Slc25a10 – Mitochondrial dicarboxylate carrier in Mus musculus [Q9QZD8] (entries 1 to 186 of 372)

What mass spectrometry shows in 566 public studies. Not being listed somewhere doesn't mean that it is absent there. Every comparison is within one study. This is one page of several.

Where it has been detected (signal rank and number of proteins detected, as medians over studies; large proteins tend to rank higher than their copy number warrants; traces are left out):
kidney tubules [rank 210 of 6100 (2 studies, 200 to 230)]
kidney [rank 290 of 4600 (29 studies, middle half 210 to 440)]
gastric epithelial cells [rank 310 of 4400 (1 study)]
adipose tissue [rank 400 of 6500 (1 study)]
gonadal white adipocytes [rank 440 of 7600 (1 study)]
subcutaneous white adipose tissue [rank 470 of 6100 (3 studies, 450 to 520)]
hepatoma cells [rank 620 of 8600 (1 study)]
hepatocytes [rank 390 of 3300 (5 studies, 190 to 860)]
alveolar type 2 cells [rank 420 of 3700 (1 study)]
sperm [rank 450 of 4200 (3 studies, 330 to 460)]
gonadal adipose tissue [rank 560 of 6400 (1 study)]
small intestine epithelium [rank 470 of 4200 (2 studies, 430 to 500)]
intestinal villus [rank 230 of 1000 (1 study)]
kidney cortex [rank 300 of 1700 (1 study)]
lacrimal gland [rank 300 of 1500 (1 study)]
intestinal epithelial cells [rank 710 of 7300 (1 study)]
subcutaneous adipose tissue [rank 670 of 6200 (2 studies, 400 to 940)]
kidney (Mus musculus with Mouse kidney parvovirus) [rank 390 of 2100 (1 study)]
3T3-L1 adipocytes [rank 410 of 2200 (1 study)]
type II pneumocytes [rank 350 of 1600 (1 study)]
proximal colon [rank 690 of 5900 (1 study)]
liver [rank 610 of 4500 (94 studies, middle half 460 to 840)]
tendon [rank 590 of 3600 (1 study)]
visceral adipose tissue [rank 840 of 6300 (2 studies, 500 to 1200)]
pancreatic cancer organoids [rank 760 of 5100 (1 study)]
MEF cells [rank 780 of 5100 (1 study)]
cecum [rank 720 of 4200 (1 study)]
ileum [rank 910 of 6100 (1 study)]
KPK cells [rank 730 of 3700 (1 study)]
distal colon [rank 940 of 6000 (1 study)]
intestinal crypt (Paneth cell-enriched) [rank 380 of 1000 (1 study)]
preosteoclasts [rank 940 of 5600 (1 study)]
trachea [rank 460 of 1300 (1 study)]
KP-1 cells [rank 810 of 3600 (1 study)]
cancer-associated fibroblasts [rank 1000 of 5500 (1 study)]
large intestine [rank 1200 of 7300 (1 study)]
Y1 cells [rank 820 of 3400 (1 study)]
Hepa 1-6 cells [rank 1100 of 6100 (2 studies, 1000 to 1200)]
stomach [rank 1200 of 7700 (3 studies, 1100 to 1800)]
MutuDC cells [rank 1200 of 6400 (1 study)]
colon epithelium (Mus musculus with Citrobacter rodentium) [rank 1200 of 6300 (1 study)]
N9 microglia [rank 1200 of 6300 (1 study)]
MII oocytes [rank 1100 of 5200 (2 studies, 900 to 1300)]
primary hepatocytes [rank 1100 of 4900 (2 studies, 370 to 1800)]
small cell lung cancer cells [rank 1200 of 5700 (1 study)]
glomerulus [rank 1000 of 4200 (5 studies, 610 to 3400)]
epididymal white adipose tissue [rank 1100 of 4800 (5 studies, 620 to 1300)]
intestine [rank 1200 of 6000 (4 studies, 920 to 2400)]
colon [rank 960 of 3700 (10 studies, middle half 820 to 1300)]
liver-recruited macrophages [rank 1100 of 4600 (1 study)]
late 2-cell embryo [rank 1200 of 5200 (2 studies, 940 to 1400)]
colon (Mus musculus with Citrobacter rodentium) [rank 1100 of 4700 (1 study)]
small intestine [rank 1300 of 6000 (2 studies, 1200 to 1300)]
pulmonary artery smooth muscle cells [rank 780 of 2200 (1 study)]
late 1-cell embryo [rank 1200 of 5200 (2 studies, 1100 to 1400)]
8-cell embryo [rank 1000 of 3400 (2 studies, 870 to 1200)]
4-cell embryo [rank 1000 of 3300 (2 studies, 770 to 1200)]
pancreas [rank 1500 of 7000 (3 studies, 1000 to 1500)]
muscle [rank 1000 of 3500 (1 study)]
primary myoblasts [rank 1300 of 5000 (2 studies, 1100 to 1500)]
lung adenocarcinoma cells [rank 1400 of 5500 (1 study)]
IMG microglial cells [rank 1600 of 7700 (2 studies, 1200 to 2000)]
colon enterocytes [rank 710 of 1500 (1 study)]
J774A.1 cells [rank 1400 of 5900 (1 study)]
AML12 cells [rank 1200 of 4100 (3 studies, 1100 to 1200)]
cultured microglia [rank 1600 of 7000 (1 study)]
MIN6 cells [rank 1400 of 5600 (2 studies, 1200 to 1600)]
back skin [rank 1100 of 3600 (1 study)]
lung [rank 1400 of 5400 (20 studies, middle half 990 to 1700)]
splenic red pulp macrophages [rank 1500 of 6400 (1 study)]
jejunum [rank 1400 of 5400 (3 studies, 840 to 1500)]
Neuro-2a cells [rank 1600 of 6900 (3 studies, 760 to 2200)]
NSC-34 cells [rank 1500 of 6300 (1 study)]
intestinal organoids [rank 1300 of 4600 (3 studies, 890 to 1600)]
blastocyst [rank 1300 of 4200 (3 studies, 1100 to 1400)]
glomeruli [rank 2000 of 9700 (1 study)]
colon epithelial cells [rank 1400 of 4700 (5 studies, 260 to 1500)]
iKras PDAC cells [rank 1400 of 5100 (1 study)]
brown adipose tissue [rank 1400 of 4500 (10 studies, middle half 1100 to 1500)]
back skin dermis [rank 910 of 1900 (1 study)]
oocytes [rank 1300 of 3600 (4 studies, 1200 to 2100)]
dorsal root ganglion [rank 1900 of 7900 (3 studies, 1700 to 2400)]
sciatic nerve [rank 1700 of 6400 (5 studies, 860 to 2200)]
primary neurons [rank 2000 of 9200 (1 study)]
B16 cells [rank 1600 of 5600 (1 study)]
EpH4 cells [rank 920 of 1800 (1 study)]
morula [rank 1200 of 3300 (3 studies, 1100 to 2300)]
C2C12 cells [rank 1700 of 6100 (2 studies, 1500 to 1900)]
round spermatids [rank 1700 of 6100 (2 studies, 1600 to 1900)]
intestinal crypts [rank 1400 of 3800 (2 studies, 290 to 2400)]
CLU177 cells [rank 1400 of 4100 (1 study)]
lymph node fibroblastic reticular cells [rank 1200 of 2800 (1 study)]
cortical astrocytes [rank 1800 of 6500 (1 study)]
ear dermis [rank 1000 of 2000 (1 study)]
embryo [rank 1700 of 5400 (2 studies, 1200 to 2200)]
cortical cultures (Mus musculus with Human alphaherpesvirus 1) [rank 1500 of 4100 (1 study)]
lung tumor [rank 1700 of 5500 (1 study)]
mesangial cells [rank 1400 of 3500 (1 study)]
NCU10K cells [rank 1400 of 3600 (1 study)]
immortalized bone marrow-derived macrophages [rank 1900 of 6300 (1 study)]
tenocytes [rank 1900 of 6200 (1 study)]
thymus [rank 2200 of 7900 (2 studies, 1900 to 2400)]
C2C12 myotubes [rank 1500 of 3800 (3 studies, 1100 to 2300)]
cortical cultures [rank 1600 of 4200 (1 study)]
bone marrow-derived macrophages [rank 1800 of 5600 (10 studies, middle half 1600 to 2000)]
dentate gyrus [rank 1700 of 4700 (1 study)]
B16-F10 cells [rank 2100 of 7400 (1 study)]
RAW264.7 cells [rank 1800 of 5100 (4 studies, 670 to 2800)]
LM3 cells [rank 1900 of 5800 (1 study)]
fibroblasts [rank 2000 of 6400 (2 studies, 1300 to 2700)]
spinal cord stem cell cultures [rank 2200 of 7700 (1 study)]
colon crypt stem cells [rank 1000 of 1600 (1 study)]
pancreatic cancer cells [rank 2200 of 7100 (1 study)]
colon absorptive progenitor cells [rank 1100 of 1600 (1 study)]
GT1-7 cells [rank 1600 of 3700 (1 study)]
spinal cord [rank 1900 of 5300 (2 studies, 1700 to 2200)]
aorta [rank 1800 of 4400 (3 studies, 1100 to 2500)]
testis [rank 2000 of 5500 (8 studies, middle half 1700 to 2400)]
Hoxb8-derived macrophages [rank 1900 of 5100 (2 studies, 1800 to 2000)]
Paneth cells [rank 1800 of 4600 (1 study)]
embryonic fibroblasts [rank 2100 of 6400 (21 studies, middle half 1900 to 2600)]
hematopoietic progenitor cells [rank 2200 of 6600 (1 study)]
bEnd.3 cells [rank 2000 of 5300 (2 studies, 1900 to 2100)]
Pfa1 cells [rank 1800 of 4100 (1 study)]
cardiac outflow tract [rank 2200 of 6200 (1 study)]
macrophages [rank 2100 of 5500 (2 studies, 1600 to 2600)]
full-grown oocytes [rank 1700 of 3800 (2 studies, 1600 to 1900)]
thoracic aorta [rank 2500 of 7900 (1 study)]
BV-2 cells [rank 2200 of 6200 (3 studies, 1000 to 3000)]
osteoclasts [rank 1700 of 3400 (1 study)]
RIL-175 cells [rank 1200 of 1900 (1 study)]
blood progenitor cells [rank 2600 of 8300 (1 study)]
NIH-3T3 cells [rank 2000 of 4900 (5 studies, 1400 to 2600)]
RAW264.7 cells (Mus musculus with Streptococcus suis) [rank 1500 of 2800 (1 study)]
lung tumor-derived cells [rank 1200 of 1800 (1 study)]
ovary [rank 2400 of 6900 (2 studies)]
cortex [rank 2400 of 6700 (1 study)]
spinal cord macrophages [rank 2700 of 8400 (1 study)]
brain endothelial cells [rank 1900 of 4300 (5 studies, 1500 to 2700)]
immortalized macrophages [rank 2100 of 4900 (1 study)]
leukemia stem cells [rank 2300 of 6100 (2 studies, 2000 to 2600)]
LLC cells [rank 2200 of 5500 (1 study)]
MH22a cells [rank 2400 of 6300 (1 study)]
glomerular endothelial cells [rank 1900 of 4000 (1 study)]
spermatogonia [rank 2300 of 5900 (2 studies, 1900 to 2700)]
dorsal root ganglion macrophages [rank 1300 of 1900 (1 study)]
neural stem cells [rank 2400 of 6500 (2 studies, 2100 to 2800)]
astrocytes [rank 2500 of 6800 (2 studies, 1900 to 3100)]
microglia [rank 2400 of 6100 (8 studies, middle half 1900 to 2800)]
reprogrammed hepatocytes [rank 1900 of 3800 (1 study)]
bone marrow [rank 2700 of 7600 (2 studies, 2400 to 2900)]
oocytes and preimplantation embryos [rank 1600 of 2600 (1 study)]
pancreatic islets [rank 2800 of 8400 (3 studies, 2500 to 3400)]
thalamus [rank 2900 of 8800 (1 study)]
prostate [rank 1700 of 3100 (2 studies, 1600 to 1900)]
bone marrow-derived dendritic cells [rank 1600 of 2600 (1 study)]
spleen [rank 2700 of 7500 (9 studies, middle half 2600 to 3100)]
bone marrow-derived dendritic cells (Mus musculus with Murine coronavirus) [rank 1600 of 2600 (1 study)]
somites [rank 2800 of 7500 (1 study)]
2-cell embryo [rank 1500 of 2200 (1 study)]
posterior presomitic mesoderm [rank 2800 of 7400 (1 study)]
liver sinusoidal endothelial cells [rank 2600 of 6500 (1 study)]
brain [rank 2500 of 6000 (26 studies, middle half 2000 to 3100)]
1-cell embryo [rank 1600 of 2500 (1 study)]
granulosa cells [rank 1800 of 3200 (1 study)]
paw skin [rank 2700 of 6900 (2 studies)]
Paneth cells (Mus musculus with Salmonella enterica) [rank 2200 of 4600 (1 study)]
muscle stem cells [rank 2700 of 6900 (1 study)]
anterior presomitic mesoderm [rank 2900 of 7500 (1 study)]
heart [rank 2300 of 4700 (13 studies, middle half 2100 to 2700)]
lymph node T cells [rank 2800 of 7000 (1 study)]
muscle-tendon junction [rank 1900 of 3400 (1 study)]
BMA3.1A7 cells [rank 2500 of 5500 (1 study)]
forepaw [rank 2000 of 3500 (1 study)]
bone marrow monocytes [rank 2200 of 4100 (1 study)]
right atrium [rank 2500 of 5500 (2 studies, 2000 to 3000)]
peritoneal macrophages [rank 2800 of 6800 (1 study)]
corpus callosum [rank 2500 of 5100 (2 studies, 2400 to 2600)]
AML cells [rank 2600 of 5600 (1 study)]
mIMCD-3 cells [rank 2500 of 5100 (2 studies, 1900 to 3100)]
MPC3 cells [rank 1800 of 2500 (1 study)]
muscle satellite cells [rank 1800 of 2700 (1 study)]
alveolar macrophages [rank 2300 of 4000 (1 study)]
hippocampus [rank 2600 of 5300 (19 studies, middle half 2300 to 3400)]
kidney glomerulus [rank 3300 of 8800 (1 study)]
ventral tegmental area [rank 2000 of 3200 (1 study)]